SM 18:0;O2/24:0

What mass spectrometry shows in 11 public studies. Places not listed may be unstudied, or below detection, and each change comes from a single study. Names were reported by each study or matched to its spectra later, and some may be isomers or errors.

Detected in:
* liver (Homo sapiens): 1 study
* blood plasma (Homo sapiens): 1 study
* urine (Homo sapiens): 1 study
* dedifferentiated liposarcoma cells (Homo sapiens): 1 study
* esophagus (Homo sapiens): 1 study
* Jurkat cells (Homo sapiens): 1 study
* activated T cell blasts (Homo sapiens): 1 study
* HCT116 spheroids (Homo sapiens): 1 study
* HT-29 spheroids (Homo sapiens): 1 study
* RAW264.7 cells (Mus musculus): 1 study
* blood serum (Mus musculus): 1 study
* cortical neurons (Mus musculus): 1 study
* lung (Mus musculus): 1 study
* lung (Mus musculus with Mycobacterium tuberculosis): 1 study
* inguinal adipose tissue (Mus musculus): 1 study
* perigonadal adipose tissue (Mus musculus): 1 study

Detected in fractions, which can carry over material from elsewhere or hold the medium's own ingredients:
* RAW264.7 cells, dense microsomes (Mus musculus): 1 study
* RAW264.7 cells, mitochondria (Mus musculus): 1 study
* RAW264.7 cells, plasma membrane (Mus musculus): 1 study
* heart, mitochondria (Mus musculus): 1 study

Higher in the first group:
* 12 weeks after Mycobacterium tuberculosis infection vs uninfected, in lung of adult female BALB/c mice: 1.6× (n=5)

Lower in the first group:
* cirrhosis vs normal liver histology, in blood plasma from adult patients undergoing surgery: 1.8× (n=20)